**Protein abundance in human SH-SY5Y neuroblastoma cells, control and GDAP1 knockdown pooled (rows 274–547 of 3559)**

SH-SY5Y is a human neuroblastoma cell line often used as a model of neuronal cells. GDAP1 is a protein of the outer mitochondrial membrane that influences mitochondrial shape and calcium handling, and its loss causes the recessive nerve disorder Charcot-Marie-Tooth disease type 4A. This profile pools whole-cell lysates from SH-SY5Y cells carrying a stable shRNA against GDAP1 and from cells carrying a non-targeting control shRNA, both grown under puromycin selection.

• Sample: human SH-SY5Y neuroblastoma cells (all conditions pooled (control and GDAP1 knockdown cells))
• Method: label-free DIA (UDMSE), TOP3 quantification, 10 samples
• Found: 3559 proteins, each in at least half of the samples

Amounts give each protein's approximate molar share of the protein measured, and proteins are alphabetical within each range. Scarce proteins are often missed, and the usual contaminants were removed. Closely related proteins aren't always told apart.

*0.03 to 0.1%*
AARS1 (Alanine--tRNA ligase, cytoplasmic) [P49588]; ACAA2 (3-ketoacyl-CoA thiolase, mitochondrial) [P42765]; ACAT1 (Acetyl-CoA acetyltransferase, mitochondrial) [P24752]; ACBD3 (Golgi resident protein GCP60) [Q9H3P7]; ACLY (ATP-citrate synthase) [P53396]; ACP1 (Low molecular weight phosphotyrosine protein phosphatase) [P24666]; ACTN4 (Alpha-actinin-4) [O43707]; ACTR2 (Actin-related protein 2) [P61160]; ACTR3 (Actin-related protein 3) [P61158]; ADH5 (Alcohol dehydrogenase class-3) [P11766]; AFDN (Afadin) [P55196]; AHCY (Adenosylhomocysteinase) [P23526]; AHSA1 (Activator of 90 kDa heat shock protein ATPase homolog 1) [O95433]; AKR1B1 (Aldo-keto reductase family 1 member B1) [P15121].
ALCAM (CD166 antigen) [Q13740]; ALDH2 (Aldehyde dehydrogenase, mitochondrial) [P05091]; ALDH7A1 (Alpha-aminoadipic semialdehyde dehydrogenase) [P49419]; ALYREF (THO complex subunit 4) [Q86V81]; ANKRD12 (Ankyrin repeat domain-containing protein 12) [Q6UB98]; ANP32A (Acidic leucine-rich nuclear phosphoprotein 32 family member A) [P39687]; ANXA6 (Annexin A6) [P08133]; APEX1 (DNA repair nuclease/redox regulator APEX1) [P27695]; ARF1 (ADP-ribosylation factor 1) [P84077]; ASPM (Abnormal spindle-like microcephaly-associated protein) [Q8IZT6]; ATM (Serine-protein kinase ATM) [Q13315]; ATP1A2 (Sodium/potassium-transporting ATPase subunit alpha-2) [P50993]; ATP2A2 (Sarcoplasmic/endoplasmic reticulum calcium ATPase 2) [P16615]; ATP5F1D (ATP synthase F(1) complex subunit delta, mitochondrial) [P30049].
ATP5MK (ATP synthase F(0) complex subunit k, mitochondrial) [Q96IX5]; BLTP1 (Bridge-like lipid transfer protein family member 1) [Q2LD37]; BTF3 (Transcription factor BTF3) [P20290]; CACYBP (Calcyclin-binding protein) [Q9HB71]; CALU (Calumenin) [O43852]; CAND1 (Cullin-associated NEDD8-dissociated protein 1) [Q86VP6]; CAPZA1 (F-actin-capping protein subunit alpha-1) [P52907]; CAPZB (F-actin-capping protein subunit beta) [P47756]; CBR1 (Carbonyl reductase [NADPH] 1) [P16152]; CBX1 (Chromobox protein homolog 1) [P83916]; CCAR2 (Cell cycle and apoptosis regulator protein 2) [Q8N163]; CCDC63 (Coiled-coil domain-containing protein 63) [Q8NA47]; CDC37 (Hsp90 co-chaperone Cdc37) [Q16543]; CENPF (Centromere protein F) [P49454].
CGN (Cingulin) [Q9P2M7]; CIRBP (Cold-inducible RNA-binding protein) [Q14011]; CKMT1A (Creatine kinase U-type, mitochondrial) [P12532]; CLTCL1 (Clathrin heavy chain 2) [P53675]; CMYA5 (Cardiomyopathy-associated protein 5) [Q8N3K9]; COL5A1 (Collagen alpha-1(V) chain) [P20908]; COX7A2 (Cytochrome c oxidase subunit 7A2, mitochondrial) [P14406]; CRABP1 (Cellular retinoic acid-binding protein 1) [P29762]; CRIP2 (Cysteine-rich protein 2) [P52943]; CROCC2 (Ciliary rootlet coiled-coil protein 2) [H7BZ55]; CS (Citrate synthase, mitochondrial) [O75390]; CTSD (Cathepsin D) [P07339]; CYFIP1 (Cytoplasmic FMR1-interacting protein 1) [Q7L576]; DBNL (Drebrin-like protein) [Q9UJU6].
DCPS (m7GpppX diphosphatase) [Q96C86]; DDAH1 (N(G),N(G)-dimethylarginine dimethylaminohydrolase 1) [O94760]; DDOST (Dolichyl-diphosphooligosaccharide--protein glycosyltransferase 48 kDa subunit) [P39656]; DDX21 (Nucleolar RNA helicase 2) [Q9NR30]; DDX39B (Spliceosome RNA helicase DDX39B) [Q13838]; DDX3X (ATP-dependent RNA helicase DDX3X) [O00571]; DHX15 (ATP-dependent RNA helicase DHX15) [O43143]; DLD (Dihydrolipoyl dehydrogenase, mitochondrial) [P09622]; DNAH10 (Dynein axonemal heavy chain 10) [Q8IVF4]; DNAH17 (Dynein axonemal heavy chain 17) [Q9UFH2]; DNAH8 (Dynein axonemal heavy chain 8) [Q96JB1]; DST (Dystonin) [Q03001]; DUSP16 (Dual specificity protein phosphatase 16) [Q9BY84]; DYNC1H1 (Cytoplasmic dynein 1 heavy chain 1) [Q14204].
DYNC2H1 (Cytoplasmic dynein 2 heavy chain 1) [Q8NCM8]; DYNLL1 (Dynein light chain 1, cytoplasmic) [P63167]; EEF1B2 (Elongation factor 1-beta) [P24534]; EEF1D (Elongation factor 1-delta) [P29692]; EIF2S1 (Eukaryotic translation initiation factor 2 subunit 1) [P05198]; EIF2S2 (Eukaryotic translation initiation factor 2 subunit 2) [P20042]; EIF2S3 (Eukaryotic translation initiation factor 2 subunit 3) [P41091]; EIF3C (Eukaryotic translation initiation factor 3 subunit C) [Q99613]; EIF3G (Eukaryotic translation initiation factor 3 subunit G) [O75821]; EIF3M (Eukaryotic translation initiation factor 3 subunit M) [Q7L2H7]; EIF4H (Eukaryotic translation initiation factor 4H) [Q15056]; EIF6 (Eukaryotic translation initiation factor 6) [P56537]; EML4 (Echinoderm microtubule-associated protein-like 4) [Q9HC35]; EPRS1 (Bifunctional glutamate/proline--tRNA ligase) [P07814].
ERC1 (ELKS/Rab6-interacting/CAST family member 1) [Q8IUD2]; ERP29 (Endoplasmic reticulum resident protein 29) [P30040]; ESD (S-formylglutathione hydrolase) [P10768]; EZR (Ezrin) [P15311]; FEN1 (Flap endonuclease 1) [P39748]; FHL1 (Four and a half LIM domains protein 1) [Q13642]; FIS1 (Mitochondrial fission 1 protein) [Q9Y3D6]; FKBP1A (Peptidyl-prolyl cis-trans isomerase FKBP1A) [P62942]; FLNB (Filamin-B) [O75369]; FMR1 (Fragile X messenger ribonucleoprotein 1) [Q06787]; FUBP1 (Far upstream element-binding protein 1) [Q96AE4]; FUS (RNA-binding protein FUS) [P35637]; GARS1 (Glycine--tRNA ligase) [P41250]; GNAI3 (Guanine nucleotide-binding protein G(i) subunit alpha-3) [P08754].
H1-10 (Histone H1.10) [Q92522]; H2AX (Histone H2AX) [P16104]; HADHB (Trifunctional enzyme subunit beta, mitochondrial) [P55084]; HAT1 (Histone acetyltransferase type B catalytic subunit) [O14929]; HMGB2 (High mobility group protein B2) [P26583]; HNRNPA0 (Heterogeneous nuclear ribonucleoprotein A0) [Q13151]; HNRNPAB (Heterogeneous nuclear ribonucleoprotein A/B) [Q99729]; HNRNPH2 (Heterogeneous nuclear ribonucleoprotein H2) [P55795]; HNRNPH3 (Heterogeneous nuclear ribonucleoprotein H3) [P31942]; HNRNPM (Heterogeneous nuclear ribonucleoprotein M) [P52272]; HNRNPUL2 (Heterogeneous nuclear ribonucleoprotein U-like protein 2) [Q1KMD3]; HPCAL1 (Hippocalcin-like protein 1) [P37235]; HSPH1 (Heat shock protein 105 kDa) [Q92598]; IARS1 (Isoleucine--tRNA ligase, cytoplasmic) [P41252].
ILF2 (Interleukin enhancer-binding factor 2) [Q12905]; IMMT (MICOS complex subunit MIC60) [Q16891]; INA (Alpha-internexin) [Q16352]; IPO7 (Importin-7) [O95373]; IPO9 (Importin-9) [Q96P70]; IQGAP1 (Ras GTPase-activating-like protein IQGAP1) [P46940]; KALRN (Kalirin) [O60229]; KARS1 (Lysine--tRNA ligase) [Q15046]; KAT6B (Histone acetyltransferase KAT6B) [Q8WYB5]; KHSRP (Far upstream element-binding protein 2) [Q92945]; KIF1B (Kinesin-like protein KIF1B) [O60333]; KIF21A (Kinesin-like protein KIF21A) [Q7Z4S6]; KPNA2 (Importin subunit alpha-1) [P52292]; KRT8 (Keratin, type II cytoskeletal 8) [P05787].
LARS1 (Leucine--tRNA ligase, cytoplasmic) [Q9P2J5]; LOXHD1 (Lipoxygenase homology domain-containing protein 1) [Q8IVV2]; LSM2 (U6 snRNA-associated Sm-like protein LSm2) [Q9Y333]; LTA4H (Leukotriene A-4 hydrolase) [P09960]; LUC7L2 (Putative RNA-binding protein Luc7-like 2) [Q9Y383]; LYST (Lysosomal-trafficking regulator) [Q99698]; MACF1 (Microtubule-actin cross-linking factor 1, isoforms 1/2/3/4/5) [Q9UPN3]; MACROH2A1 (Core histone macro-H2A.1) [O75367]; MAPRE1 (Microtubule-associated protein RP/EB family member 1) [Q15691]; MAT2A (S-adenosylmethionine synthase isoform type-2) [P31153]; MATR3 (Matrin-3) [P43243]; MCM2 (DNA replication licensing factor MCM2) [P49736]; MCM3 (DNA replication licensing factor MCM3) [P25205]; MCM4 (DNA replication licensing factor MCM4) [P33991].
MCM6 (DNA replication licensing factor MCM6) [Q14566]; MCM7 (DNA replication licensing factor MCM7) [P33993]; MIF (Macrophage migration inhibitory factor) [P14174]; MTHFD1 (C-1-tetrahydrofolate synthase, cytoplasmic) [P11586]; MTPN (Myotrophin) [P58546]; MYO1B (Unconventional myosin-Ib) [O43795]; NCOR2 (Nuclear receptor corepressor 2) [Q9Y618]; NEDD8 (Ubiquitin-like protein NEDD8) [Q15843]; NES (Nestin) [P48681]; NKTR (NK-tumor recognition protein) [P30414]; NME2 (Nucleoside diphosphate kinase B) [P22392]; NME9 (Thioredoxin domain-containing protein 6) [Q86XW9]; NONO (Non-POU domain-containing octamer-binding protein) [Q15233]; NPEPPS (Puromycin-sensitive aminopeptidase) [P55786].
NSFL1C (NSFL1 cofactor p47) [Q9UNZ2]; NUDC (Nuclear migration protein nudC) [Q9Y266]; NUDT5 (ADP-sugar pyrophosphatase) [Q9UKK9]; OBSCN (Obscurin) [Q5VST9]; PABPC1 (Polyadenylate-binding protein 1) [P11940]; PABPC3 (Polyadenylate-binding protein 3) [Q9H361]; PCBP1 (Poly(rC)-binding protein 1) [Q15365]; PDCD6IP (Programmed cell death 6-interacting protein) [Q8WUM4]; PDS5B (Sister chromatid cohesion protein PDS5 homolog B) [Q9NTI5]; PEX1 (Peroxisomal ATPase PEX1) [O43933]; PFKM (ATP-dependent 6-phosphofructokinase, muscle type) [P08237]; PFKP (ATP-dependent 6-phosphofructokinase, platelet type) [Q01813]; PFN1 (Profilin-1) [P07737]; PGRMC2 (Membrane-associated progesterone receptor component 2) [O15173].
PHB2 (Prohibitin-2) [Q99623]; PIN1 (Peptidyl-prolyl cis-trans isomerase NIMA-interacting 1) [Q13526]; PPIAL4D (Peptidyl-prolyl cis-trans isomerase A-like 4D) [F5H284]; PPM1G (Protein phosphatase 1G) [O15355]; PPP1CA (Serine/threonine-protein phosphatase PP1-alpha catalytic subunit) [P62136]; PPP2CA (Serine/threonine-protein phosphatase 2A catalytic subunit alpha isoform) [P67775]; PPP2R1A (Serine/threonine-protein phosphatase 2A 65 kDa regulatory subunit A alpha isoform) [P30153]; PRDX3 (Thioredoxin-dependent peroxide reductase, mitochondrial) [P30048]; PREP (Prolyl endopeptidase) [P48147]; PSAP (Prosaposin) [P07602]; PSMA1 (Proteasome subunit alpha type-1) [P25786]; PSMA4 (Proteasome subunit alpha type-4) [P25789]; PSMA6 (Proteasome subunit alpha type-6) [P60900]; PSMB1 (Proteasome subunit beta type-1) [P20618].
PSMB3 (Proteasome subunit beta type-3) [P49720]; PSMB5 (Proteasome subunit beta type-5) [P28074]; PSMC1 (26S proteasome regulatory subunit 4) [P62191]; PSMC2 (26S proteasome regulatory subunit 7) [P35998]; PSMC3 (26S proteasome regulatory subunit 6A) [P17980]; PSMC4 (26S proteasome regulatory subunit 6B) [P43686]; PSMC5 (26S proteasome regulatory subunit 8) [P62195]; PSMC6 (26S proteasome regulatory subunit 10B) [P62333]; PSMD1 (26S proteasome non-ATPase regulatory subunit 1) [Q99460]; PSMD11 (26S proteasome non-ATPase regulatory subunit 11) [O00231]; PSMD12 (26S proteasome non-ATPase regulatory subunit 12) [O00232]; PSMD4 (26S proteasome non-ATPase regulatory subunit 4) [P55036]; PSME1 (Proteasome activator complex subunit 1) [Q06323]; PSME3 (Proteasome activator complex subunit 3) [P61289].
PTMA (Prothymosin alpha) [P06454]; QARS1 (Glutamine--tRNA ligase) [P47897]; QDPR (Dihydropteridine reductase) [P09417]; RAB11B (Ras-related protein Rab-11B) [Q15907]; RAPGEF6 (Rap guanine nucleotide exchange factor 6) [Q8TEU7]; RBMX (RNA-binding motif protein, X chromosome) [P38159]; RCN2 (Reticulocalbin-2) [Q14257]; RECQL5 (ATP-dependent DNA helicase Q5) [O94762]; RHOA (Transforming protein RhoA) [P61586]; RPL11 (Large ribosomal subunit protein uL5) [P62913]; RPL13A (Large ribosomal subunit protein uL13) [P40429]; RPL14 (Large ribosomal subunit protein eL14) [P50914]; RPL27 (Large ribosomal subunit protein eL27) [P61353]; RPL28 (Large ribosomal subunit protein eL28) [P46779].
RPL29 (Large ribosomal subunit protein eL29) [P47914]; RPL32 (Large ribosomal subunit protein eL32) [P62910]; RPL34 (Large ribosomal subunit protein eL34) [P49207]; RPL35A (Large ribosomal subunit protein eL33) [P18077]; RPN1 (Dolichyl-diphosphooligosaccharide--protein glycosyltransferase subunit 1) [P04843]; RPN2 (Dolichyl-diphosphooligosaccharide--protein glycosyltransferase subunit 2) [P04844]; RPS10 (Small ribosomal subunit protein eS10) [P46783]; RPS11 (Small ribosomal subunit protein uS17) [P62280]; RPS12 (Small ribosomal subunit protein eS12) [P25398]; RPS14 (Small ribosomal subunit protein uS11) [P62263]; RPS17 (Small ribosomal subunit protein eS17) [P08708]; RPS20 (Small ribosomal subunit protein uS10) [P60866]; RPS21 (Small ribosomal subunit protein eS21) [P63220]; RPS26 (Small ribosomal subunit protein eS26) [P62854].
RPS27 (Small ribosomal subunit protein eS27) [P42677]; RPS28 (Small ribosomal subunit protein eS28) [P62857]; RPS7 (Small ribosomal subunit protein eS7) [P62081]; RTN4 (Reticulon-4) [Q9NQC3]; RUVBL2 (RuvB-like 2) [Q9Y230]; RYR3 (Ryanodine receptor 3) [Q15413]; SAE1 (SUMO-activating enzyme subunit 1) [Q9UBE0]; SCRN1 (Secernin-1) [Q12765]; SEC63 (Translocation protein SEC63 homolog) [Q9UGP8]; SEPTIN2 (Septin-2) [Q15019]; SEPTIN6 (Septin-6) [Q14141]; SERBP1 (SERPINE1 mRNA-binding protein 1) [Q8NC51]; SETX (Probable helicase senataxin) [Q7Z333]; SF3B3 (Splicing factor 3B subunit 3) [Q15393].
SH3BGRL3 (SH3 domain-binding glutamic acid-rich-like protein 3) [Q9H299]; SHMT2 (Serine hydroxymethyltransferase, mitochondrial) [P34897]; SHROOM3 (Protein Shroom3) [Q8TF72]; SLC25A13 (Electrogenic aspartate/glutamate antiporter SLC25A13, mitochondrial) [Q9UJS0]; SLC25A6 (ADP/ATP translocase 3) [P12236]; SLMAP (Sarcolemmal membrane-associated protein) [Q14BN4]; SMAP (Small acidic protein) [O00193]; SND1 (Staphylococcal nuclease domain-containing protein 1) [Q7KZF4]; SNRPD2 (Small nuclear ribonucleoprotein Sm D2) [P62316]; SNRPE (Small nuclear ribonucleoprotein E) [P62304]; SRP14 (Signal recognition particle 14 kDa protein) [P37108]; SRSF3 (Serine/arginine-rich splicing factor 3) [P84103]; ST13 (Hsc70-interacting protein) [P50502]; SYNE2 (Nesprin-2) [Q8WXH0].
SYNM (Synemin) [O15061]; TASOR (Protein TASOR) [Q9UK61]; TBCA (Tubulin-specific chaperone A) [O75347]; TBCB (Tubulin-folding cofactor B) [Q99426]; TLN1 (Talin-1) [Q9Y490]; TMPO (Lamina-associated polypeptide 2, isoforms beta/gamma) [P42167]; TNPO1 (Transportin-1) [Q92973]; TPR (Nucleoprotein TPR) [P12270]; TPT1 (Translationally-controlled tumor protein) [P13693]; TRANK1 (TPR and ankyrin repeat-containing protein 1) [O15050]; TRIP11 (Thyroid receptor-interacting protein 11) [Q15643]; TUBB2B (Tubulin beta-2B chain) [Q9BVA1]; TUFM (Elongation factor Tu, mitochondrial) [P49411]; TXN (Thioredoxin) [P10599].
TXNDC17 (Thioredoxin domain-containing protein 17) [Q9BRA2]; UBA2 (SUMO-activating enzyme subunit 2) [Q9UBT2]; UBE2N (Ubiquitin-conjugating enzyme E2 N) [P61088]; VAT1 (Synaptic vesicle membrane protein VAT-1 homolog) [Q99536]; WARS1 (Tryptophan--tRNA ligase, cytoplasmic) [P23381]; WDR1 (WD repeat-containing protein 1) [O75083]; XPO1 (Exportin-1) [O14980]; YARS1 (Tyrosine--tRNA ligase, cytoplasmic) [P54577].